**Macaca fascicularis CUL4A – Cullin 4A**

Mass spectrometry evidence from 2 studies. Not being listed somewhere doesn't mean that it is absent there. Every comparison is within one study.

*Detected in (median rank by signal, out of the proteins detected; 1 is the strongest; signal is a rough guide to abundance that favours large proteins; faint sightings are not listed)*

spinal cord; no. 2400 of 5200 (1 study)
liver; no. 2400 of 4300 (1 study)
cerebral cortex; no. 2700 of 5300 (1 study)